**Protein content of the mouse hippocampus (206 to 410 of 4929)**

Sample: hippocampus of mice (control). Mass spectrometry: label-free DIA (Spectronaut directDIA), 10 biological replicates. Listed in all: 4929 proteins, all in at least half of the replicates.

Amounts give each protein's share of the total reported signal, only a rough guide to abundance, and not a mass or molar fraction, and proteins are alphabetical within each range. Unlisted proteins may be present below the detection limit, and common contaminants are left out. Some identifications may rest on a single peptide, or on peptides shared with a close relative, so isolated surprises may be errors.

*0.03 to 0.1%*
- Abat
- Abca2
- Acot13
- Acot7
- Actbl2
- Actr2
- Akr1a1
- Aldh2
- Ap2b1
- Apoo
- Arf5
- Arglu1
- Arhgdia
- Arpc5l
- Asrgl1
- Atox1
- Atp1a2
- Atp5f1c
- Atp5mg
- Atp6v1b2
- Atp6v1c1
- Bcan
- Brk1
- C1qc
- Ca2
- Cadm2
- Cadm4
- Capzb
- Cct8
- Cd200
- Cd47
- Cds1
- Cfl2
- Cntn1
- Coro1a
- Cox6a1
- Crip2
- Csrp1
- Ddt
- Dlg4
- Dnajb6
- Dnm1l
- Dpysl3
- Eef1a1
- Eef1b
- Elob
- Fh
- Gabarapl2
- Gap43
- Gatd3
- Gda
- Gdi1
- Glrx5
- Gna11
- Gnal
- Gpd1
- Gpd2
- Gpi
- Gsta4
- Hba
- Hdhd2
- Hk1
- Hmgb1
- Hnrnpab
- Hnrnpd
- Homer1
- Hpcal1
- Hpcal4
- Hsbp1
- Hsp90aa1
- Hsp90ab1
- Hsp90b1
- Hspd1
- Idh3a
- Idh3g
- Igsf8
- Map1a
- Map2
- Map2k1
- Mapk1
- Mapre3
- Marcks
- Mdh2
- Mpc2
- Mtatp8
- Mtch2
- Myl6
- Naca
- Nap1l1
- Napa
- Napg
- Ncl
- Ndrg2
- Ndufa12
- Ndufa6
- Ndufa7
- Ndufa9
- Ndufb10
- Ndufb7
- Ndufs1
- Ndufs5
- Ndufs6
- Ndufv1
- Ndufv2
- Nefl
- Nefm
- Npm1
- Omg
- Pacsin1
- Park7
- Pcsk1n
- Pdcd5
- Pdhb
- Pdhx
- Pea15
- Pgam1
- Phb1
- Phgdh
- Ppa1
- Ppib
- Ppp1cc
- Ppp2r1a
- Ppp3ca
- Praf2
- Prkcb
- Psd3
- Psma1
- Psmb6
- Pura
- Pygb
- Rab3a
- Rab7a
- Rack1
- Rad23b
- Rala
- Ran
- Ranbp1
- Rbm4/Rbm4b
- Rhob
- Rida
- Rph3a
- Rpl12
- Rpl18
- Rpl21
- Rpl23
- Rpl23a
- Rpl27
- Rpl34
- Rpl38
- Rpl7
- Rplp2
- Rps13
- Rps15a
- Rps16
- Rps19
- Rps20
- Rps28
- Rps3
- Rps4x
- Rps7
- Rps9
- Rtn1
- Scamp1
- Scamp5
- Sdhb
- Septin5
- Sh3bgrl
- Slc25a12
- Slc8a2
- Snap25
- Snap91
- Snca
- Sod1
- Sod2
- Spr
- Sptbn1
- Srr
- Srsf2
- Stip1
- Stx1b
- Sucla2
- Suclg1
- Sv2a
- Sv2b
- Syn2
- Synj1
- Tagln3
- Taldo1
- Timm13
- Tpm1
- Tpm3
- Tsc22d1
- Tsc22d3
- Tst
- Txndc17
- Ube2d2
- Ube2l3
- Uqcr10
- Uqcrc2
- Uqcrfs1
- Uqcrq
- Vamp1
- Vdac3
- Wdr1
- Ywhaz